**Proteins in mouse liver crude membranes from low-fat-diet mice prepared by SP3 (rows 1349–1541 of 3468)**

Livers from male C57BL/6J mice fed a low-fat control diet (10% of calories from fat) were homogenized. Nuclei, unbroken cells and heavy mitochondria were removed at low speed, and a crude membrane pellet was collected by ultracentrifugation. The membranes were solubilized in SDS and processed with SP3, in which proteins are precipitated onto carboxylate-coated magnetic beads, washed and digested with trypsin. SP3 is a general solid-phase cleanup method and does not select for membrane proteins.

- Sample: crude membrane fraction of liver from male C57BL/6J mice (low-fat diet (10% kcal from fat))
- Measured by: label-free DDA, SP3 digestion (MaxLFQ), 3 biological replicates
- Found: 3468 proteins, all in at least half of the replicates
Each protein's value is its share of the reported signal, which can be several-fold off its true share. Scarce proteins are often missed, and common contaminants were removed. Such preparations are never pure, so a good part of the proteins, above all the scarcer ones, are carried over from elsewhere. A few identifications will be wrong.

Catenin delta-1 (Ctnnd1): 73 ppm, annotated in: cell junction and adherens junction; Hydroxylysine kinase (Hykk): 73 ppm, annotated in: cytoplasm; Metaxin-2 (Mtx2): 73 ppm, annotated in: mitochondrion; Peptidyl-prolyl cis-trans isomerase FKBP8 (Fkbp8): 73 ppm, annotated in: mitochondrion; CDGSH iron-sulfur domain-containing protein 2 (Cisd2): 73 ppm, annotated in: endoplasmic reticulum and mitochondrion; Lysophospholipid acyltransferase 5 (Lpcat3): 73 ppm, annotated in: endoplasmic reticulum; Tropomodulin-3 (Tmod3): 72 ppm, annotated in: cytoplasm and cytoskeleton; Exportin-2 (Cse1l): 72 ppm, annotated in: cytoplasm and nucleus; Electrogenic aspartate/glutamate antiporter SLC25A12, mitochondrial (Slc25a12): 72 ppm, annotated in: mitochondrion; Ig heavy chain V region AC38 205.12 (P06330): 72 ppm; ATP-binding cassette sub-family C member 6 (Abcc6): 72 ppm, annotated in: basolateral cell membrane and basal cell membrane; Importin-4 (Ipo4): 72 ppm, annotated in: cytoplasm and nucleus; General vesicular transport factor p115 (Uso1): 72 ppm, annotated in: cytoplasm and cytosol.
All-trans-retinol dehydrogenase [NAD(+)] ADH4 (Adh4): 72 ppm, annotated in: cytoplasm; THO complex subunit 4 (Alyref): 72 ppm, annotated in: nucleus and cytoplasm; Palmitoyl-protein thioesterase 1 (Ppt1): 72 ppm, annotated in: lysosome and secreted; Regulator of microtubule dynamics protein 2 (Rmdn2): 72 ppm, annotated in: membrane and cytoplasm; Catenin beta-1 (Ctnnb1): 72 ppm, annotated in: cytoplasm and nucleus; Transmembrane emp24 domain-containing protein 9 (Tmed9): 71 ppm, annotated in: endoplasmic reticulum and Golgi; Phosphatidylinositol-binding clathrin assembly protein (Picalm): 71 ppm, annotated in: cell membrane and membrane; Peptidyl-tRNA hydrolase 2, mitochondrial (Ptrh2): 71 ppm, annotated in: mitochondrion; Small ribosomal subunit protein bS21m (Mrps21): 71 ppm, annotated in: mitochondrion; Serine--tRNA ligase, cytoplasmic (Sars1): 71 ppm, annotated in: cytoplasm and nucleus; Synaptojanin-2-binding protein (Synj2bp): 71 ppm, annotated in: mitochondrion and cytoplasm; Cytochrome c oxidase subunit 7B, mitochondrial (Cox7b): 71 ppm, annotated in: mitochondrion; Eukaryotic translation initiation factor 3 subunit M (Eif3m): 71 ppm, annotated in: cytoplasm.
NAD-dependent protein deacylase sirtuin-5, mitochondrial (Sirt5): 71 ppm, annotated in: mitochondrion and cytoplasm; Nucleotide sugar transporter SLC35D1 (Slc35d1): 71 ppm, annotated in: endoplasmic reticulum; Protein SCO1 homolog, mitochondrial (Sco1): 71 ppm, annotated in: mitochondrion; Lipoyl amidotransferase LIPT1, mitochondrial (Lipt1): 71 ppm, annotated in: mitochondrion; Eukaryotic translation initiation factor 3 subunit D (Eif3d): 70 ppm, annotated in: cytoplasm; Malignant T-cell-amplified sequence 1 (Mcts1): 70 ppm, annotated in: cytoplasm; CD82 antigen (Cd82): 70 ppm, annotated in: cell membrane and cytoplasmic vesicle; Starch-binding domain-containing protein 1 (Stbd1): 70 ppm, annotated in: preautophagosomal structure membrane and endoplasmic reticulum; Guanine nucleotide-binding protein G(I)/G(S)/G(O) subunit gamma-12 (Gng12): 70 ppm, annotated in: cell membrane; Bifunctional phosphoribosylaminoimidazole carboxylase/phosphoribosylaminoimidazole succinocarboxamide synthetase (Paics): 70 ppm; 7-dehydrocholesterol reductase (Dhcr7): 70 ppm, annotated in: endoplasmic reticulum; Chloride intracellular channel protein 4 (Clic4): 70 ppm, annotated in: cytoplasm and cytoskeleton; RNA-splicing ligase RtcB homolog (Rtcb): 70 ppm, annotated in: nucleus and cytoplasm.
Sphingosine-1-phosphate lyase 1 (Sgpl1): 69 ppm, annotated in: endoplasmic reticulum; Lupus La protein homolog (Ssb): 69 ppm, annotated in: nucleus; Torsin-1A-interacting protein 2 (Tor1aip2): 69 ppm, annotated in: endoplasmic reticulum and nucleus; Thioredoxin reductase 2, mitochondrial (Txnrd2): 69 ppm, annotated in: mitochondrion; Unconventional myosin-Ib (Myo1b): 69 ppm; Thioredoxin domain-containing protein 17 (Txndc17): 69 ppm, annotated in: cytoplasm; Large ribosomal subunit protein bL28m (Mrpl28): 69 ppm, annotated in: mitochondrion; Bcl-2-like protein 13 (Bcl2l13): 69 ppm, annotated in: mitochondrion; Haloacid dehalogenase-like hydrolase domain-containing protein 3 (Hdhd3): 69 ppm; UDP-glucuronosyltransferase 1A9 (Ugt1a9): 69 ppm, annotated in: endoplasmic reticulum; sn-1-specific diacylglycerol lipase ABHD11 (Abhd11): 69 ppm, annotated in: mitochondrion; Transcription factor A, mitochondrial (Tfam): 69 ppm, annotated in: mitochondrion and nucleus; Nucleolar protein 56 (Nop56): 69 ppm, annotated in: nucleus and nucleolus.
Protein FAM136A (Fam136a): 69 ppm; Translation initiation factor eIF2B subunit delta (Eif2b4): 69 ppm, annotated in: cytoplasm and cytosol; Prolyl endopeptidase (Prep): 69 ppm, annotated in: cytoplasm; Inter alpha-trypsin inhibitor, heavy chain 4 (Itih4): 69 ppm, annotated in: secreted; 2-oxoglutarate and iron-dependent oxygenase domain-containing protein 3 (Ogfod3): 69 ppm, annotated in: membrane; Leucine--tRNA ligase, cytoplasmic (Lars1): 69 ppm, annotated in: cytoplasm; Histamine N-methyltransferase (Hnmt): 69 ppm, annotated in: cytoplasm; Clathrin light chain B (Cltb): 69 ppm, annotated in: cytoplasmic vesicle membrane and membrane; Eukaryotic translation initiation factor 1A, X-chromosomal (Eif1ax): 69 ppm, annotated in: cytoplasm; Large ribosomal subunit protein bL27m (Mrpl27): 68 ppm, annotated in: mitochondrion; NADPH-dependent 3-demethoxyubiquinone 3-hydroxylase, mitochondrial (Coq7): 68 ppm, annotated in: mitochondrion; LIM domain-binding protein 3 (Ldb3): 68 ppm, annotated in: cytoplasm and perinuclear region; Eukaryotic translation initiation factor 3 subunit B (Eif3b): 68 ppm, annotated in: cytoplasm and stress granule.
Target of Myb1 membrane trafficking protein (Tom1): 68 ppm, annotated in: cytoplasm and endosome membrane; Aldehyde oxidase 1 (Aox1): 68 ppm, annotated in: cytoplasm; DNA topoisomerase 1 (Top1): 68 ppm, annotated in: nucleus and nucleolus; 2-oxoadipate dehydrogenase complex component E1 (Dhtkd1): 68 ppm, annotated in: mitochondrion; Ig lambda-1 chain C region (P01843): 68 ppm; Small ribosomal subunit protein uS11m (Mrps11): 67 ppm, annotated in: mitochondrion; 60 kDa lysophospholipase (Aspg): 67 ppm; Methylmalonyl-CoA epimerase, mitochondrial (Mcee): 67 ppm, annotated in: mitochondrion; Troponin I, fast skeletal muscle (Tnni2): 67 ppm; Small ribosomal subunit protein mS35 (Mrps35): 67 ppm, annotated in: mitochondrion; Prostaglandin E synthase 2 (Ptges2): 67 ppm, annotated in: Golgi and nucleus; Carbonic anhydrase 1 (Ca1): 67 ppm, annotated in: cytoplasm; Serum paraoxonase/arylesterase 2 (Pon2): 67 ppm, annotated in: membrane.
High affinity copper uptake protein 1 (Slc31a1): 67 ppm, annotated in: cell membrane and early endosome membrane; Large ribosomal subunit protein uL16m (Mrpl16): 67 ppm, annotated in: mitochondrion; Protein SCO2 homolog, mitochondrial (Sco2): 67 ppm, annotated in: mitochondrion; Nuclear pore complex protein Nup155 (Nup155): 66 ppm, annotated in: nucleus and nuclear pore complex; Signal peptidase complex subunit 2 (Spcs2): 66 ppm, annotated in: endoplasmic reticulum; Stomatin-like protein 2, mitochondrial (Stoml2): 66 ppm, annotated in: cell membrane and mitochondrion; Peroxisomal membrane protein 11A (Pex11a): 66 ppm, annotated in: peroxisome; Glycogen phosphorylase, brain form (Pygb): 66 ppm; Beta-1,4 N-acetylgalactosaminyltransferase 1 (B4galnt1): 66 ppm, annotated in: Golgi; Protein PALS2 (Pals2): 66 ppm, annotated in: membrane; Mannose-binding protein C (Mbl2): 66 ppm, annotated in: secreted; Ran-specific GTPase-activating protein (Ranbp1): 66 ppm; Ras-related protein Rab-6A (Rab6a): 66 ppm, annotated in: Golgi and cytoplasmic vesicle.
Protein phosphatase 1A (Ppm1a): 66 ppm, annotated in: nucleus and cytoplasm; Glutaredoxin-3 (Glrx3): 66 ppm, annotated in: cytoplasm and cytosol; Gelsolin (Gsn): 66 ppm, annotated in: cytoplasm and cytoskeleton; Cullin-2 (Cul2): 66 ppm, annotated in: nucleus; CD166 antigen (Alcam): 66 ppm, annotated in: cell membrane and cell projection; Glycylpeptide N-tetradecanoyltransferase 1 (Nmt1): 66 ppm, annotated in: cytoplasm and cytosol; Regulator of nonsense transcripts 1 (Upf1): 66 ppm, annotated in: cytoplasm and p-body; Large ribosomal subunit protein uL15m (Mrpl15): 66 ppm, annotated in: mitochondrion; Acyl-coenzyme A thioesterase 8 (Acot8): 65 ppm, annotated in: peroxisome; Very long chain fatty acid elongase 2 (Elovl2): 65 ppm, annotated in: endoplasmic reticulum; Lipase maturation factor 1 (Lmf1): 65 ppm, annotated in: endoplasmic reticulum; Cysteine-rich protein 2 (Crip2): 65 ppm; Acyl carrier protein, mitochondrial (Ndufab1): 65 ppm, annotated in: mitochondrion.
Endoplasmic reticulum membrane protein complex subunit 7 (Emc7): 65 ppm, annotated in: endoplasmic reticulum; ADP-ribosylation factor-like protein 8B (Arl8b): 65 ppm, annotated in: late endosome membrane and lysosome; Dephospho-CoA kinase domain-containing protein (Dcakd): 65 ppm; Beta-enolase (Eno3): 65 ppm, annotated in: cytoplasm; Iron-sulfur cluster assembly enzyme ISCU (Iscu): 65 ppm, annotated in: mitochondrion; Fatty acid-binding protein, heart (Fabp3): 64 ppm, annotated in: cytoplasm; Kininogen-1 (Kng1): 64 ppm, annotated in: secreted and extracellular space; Secernin-3 (Scrn3): 64 ppm; Troponin T, fast skeletal muscle (Tnnt3): 64 ppm; Carbonic anhydrase 5A, mitochondrial (Ca5a): 64 ppm, annotated in: mitochondrion; Acyl-coenzyme A synthetase ACSM3, mitochondrial (Acsm3): 64 ppm, annotated in: mitochondrion; Eukaryotic translation initiation factor 3 subunit H (Eif3h): 64 ppm, annotated in: cytoplasm; Cytochrome P450 4V2 (Cyp4v2): 64 ppm, annotated in: endoplasmic reticulum.
Solute carrier family 22 member 1 (Slc22a1): 64 ppm, annotated in: basolateral cell membrane and apical cell membrane; Thyroid hormone-inducible hepatic protein (Thrsp): 64 ppm, annotated in: nucleus and cytoplasm; Protein LYRIC (Mtdh): 64 ppm, annotated in: endoplasmic reticulum and nucleus; Integrin alpha-1 (Itga1): 63 ppm, annotated in: membrane; Legumain (Lgmn): 63 ppm, annotated in: lysosome; Transmembrane protein 41A (Tmem41a): 63 ppm, annotated in: membrane; Mannose-P-dolichol utilization defect 1 protein (Mpdu1): 63 ppm, annotated in: membrane; Splicing factor 3B subunit 3 (Sf3b3): 63 ppm, annotated in: nucleus; Eukaryotic translation initiation factor 5 (Eif5): 63 ppm, annotated in: cytoplasm; Endothelial differentiation-related factor 1 (Edf1): 63 ppm, annotated in: cytoplasm and nucleus; Erlin-2 (Erlin2): 63 ppm, annotated in: endoplasmic reticulum; RAC-beta serine/threonine-protein kinase (Akt2): 63 ppm, annotated in: cytoplasm and nucleus; Ganglioside GM2 activator (Gm2a): 63 ppm, annotated in: lysosome.
Torsin-1A-interacting protein 1 (Tor1aip1): 63 ppm, annotated in: nucleus; Peroxisomal membrane protein PEX16 (Pex16): 63 ppm, annotated in: peroxisome; Small ribosomal subunit protein mS22 (Mrps22): 63 ppm, annotated in: mitochondrion; Oxysterol-binding protein-related protein 1 (Osbpl1a): 63 ppm, annotated in: late endosome; Cysteine and histidine-rich domain-containing protein 1 (Chordc1): 63 ppm; Large ribosomal subunit protein mL39 (Mrpl39): 63 ppm, annotated in: mitochondrion; Moesin (Msn): 63 ppm, annotated in: cell membrane and cytoplasm; N-acylneuraminate cytidylyltransferase (Cmas): 63 ppm, annotated in: nucleus; Phosphatidylinositol transfer protein beta isoform (Pitpnb): 63 ppm, annotated in: Golgi and endoplasmic reticulum; Thymosin beta-4 (Tmsb4x): 63 ppm, annotated in: cytoplasm and cytoskeleton; Coactosin-like protein (Cotl1): 62 ppm, annotated in: cytoplasm and cytoskeleton; V-type proton ATPase subunit C 1 (Atp6v1c1): 62 ppm, annotated in: cytoplasmic vesicle and secretory vesicle; Vacuolar protein sorting-associated protein 29 (Vps29): 62 ppm, annotated in: cytoplasm and membrane.
Mitochondrial import inner membrane translocase subunit TIM44 (Timm44): 62 ppm, annotated in: mitochondrion; Aminoacylase-1 (Acy1): 62 ppm, annotated in: cytoplasm; Heterogeneous nuclear ribonucleoprotein A1 (Hnrnpa1): 62 ppm, annotated in: nucleus and cytoplasm; Lysosomal alpha-mannosidase (Man2b1): 62 ppm, annotated in: lysosome; Isopentenyl-diphosphate Delta-isomerase 1 (Idi1): 62 ppm, annotated in: peroxisome; Small nuclear ribonucleoprotein Sm D1 (Snrpd1): 61 ppm, annotated in: cytoplasm and cytosol; ER membrane protein complex subunit 1 (Emc1): 61 ppm, annotated in: endoplasmic reticulum; Endonuclease G, mitochondrial (Endog): 61 ppm, annotated in: mitochondrion; Osteoclast-stimulating factor 1 (Ostf1): 61 ppm, annotated in: cytoplasm; Basement membrane-specific heparan sulfate proteoglycan core protein (Hspg2): 61 ppm, annotated in: secreted and extracellular space; ADP-ribose glycohydrolase MACROD1 (Macrod1): 61 ppm, annotated in: nucleus; Alpha-mannosidase 2 (Man2a1): 61 ppm, annotated in: Golgi; Endoplasmic reticulum-Golgi intermediate compartment protein 1 (Ergic1): 61 ppm, annotated in: endoplasmic reticulum and Golgi.
Synaptic vesicle membrane protein VAT-1 homolog (Vat1): 61 ppm, annotated in: cytoplasm and mitochondrion; Vitronectin (Vtn): 61 ppm, annotated in: secreted and extracellular space; Hydroxymethylglutaryl-CoA synthase, cytoplasmic (Hmgcs1): 61 ppm, annotated in: cytoplasm; Electrogenic sodium bicarbonate cotransporter 1 (Slc4a4): 61 ppm, annotated in: basolateral cell membrane and cell membrane; Peroxisomal membrane protein 4 (Pxmp4): 61 ppm, annotated in: peroxisome; Mitochondrial-processing peptidase subunit beta (Pmpcb): 61 ppm, annotated in: mitochondrion; Molybdenum cofactor biosynthesis protein 1 (Mocs1): 61 ppm; Elongation factor 1-alpha 2 (Eef1a2): 60 ppm, annotated in: endoplasmic reticulum; UV excision repair protein RAD23 homolog B (Rad23b): 60 ppm, annotated in: nucleus and cytoplasm; Clusterin (Clu): 60 ppm, annotated in: secreted and nucleus; Transferrin receptor protein 1 (Tfrc): 60 ppm, annotated in: cell membrane and melanosome; Leukocyte surface antigen CD47 (Cd47): 60 ppm, annotated in: cell membrane; Transmembrane protein 11, mitochondrial (Tmem11): 60 ppm, annotated in: mitochondrion.
6-phosphofructo-2-kinase/fructose-2,6-bisphosphatase 1 (Pfkfb1): 60 ppm; Mitogen-activated protein kinase 9 (Mapk9): 60 ppm, annotated in: cytoplasm and nucleus; Large ribosomal subunit protein mL40 (Mrpl40): 60 ppm, annotated in: mitochondrion; Golgi SNAP receptor complex member 1 (Gosr1): 60 ppm, annotated in: Golgi; Dolichyl-diphosphooligosaccharide--protein glycosyltransferase subunit MAGT1 (Magt1): 60 ppm, annotated in: cell membrane and endoplasmic reticulum; Casein kinase II subunit beta (Csnk2b): 60 ppm, annotated in: nucleus; Mevalonate kinase (Mvk): 60 ppm, annotated in: cytoplasm and peroxisome; Peroxisomal ATPase PEX6 (Pex6): 60 ppm, annotated in: cytoplasm and cytosol; ER membrane protein complex subunit 2 (Emc2): 60 ppm, annotated in: endoplasmic reticulum; Thioredoxin domain-containing protein 12 (Txndc12): 60 ppm, annotated in: endoplasmic reticulum; Peptidyl-prolyl cis-trans isomerase FKBP11 (Fkbp11): 60 ppm, annotated in: membrane; High mobility group nucleosome-binding domain-containing protein 5 (Hmgn5): 59 ppm, annotated in: nucleus; Small ribosomal subunit protein mS23 (Mrps23): 59 ppm, annotated in: mitochondrion.
Sec1 family domain-containing protein 1 (Scfd1): 59 ppm, annotated in: cytoplasm and endoplasmic reticulum; Ethanolamine-phosphate phospho-lyase (Etnppl): 59 ppm, annotated in: mitochondrion; Septin-9 (Septin9): 59 ppm, annotated in: cytoplasm and cytoskeleton; 26S proteasome non-ATPase regulatory subunit 9 (Psmd9): 59 ppm; S-adenosylhomocysteine hydrolase-like protein 1 (Ahcyl1): 59 ppm, annotated in: endoplasmic reticulum and cytoplasm; RuvB-like 1 (Ruvbl1): 59 ppm, annotated in: nucleus and nucleoplasm; Tetratricopeptide repeat protein 39C (Ttc39c): 59 ppm; 3-keto-steroid reductase/17-beta-hydroxysteroid dehydrogenase 7 (Hsd17b7): 59 ppm, annotated in: endoplasmic reticulum; Copper chaperone for superoxide dismutase (Ccs): 59 ppm, annotated in: cytoplasm; Aldo-keto reductase family 1 member B1 (Akr1b1): 59 ppm, annotated in: cytoplasm; Carbohydrate-responsive element-binding protein (Mlxipl): 59 ppm, annotated in: nucleus.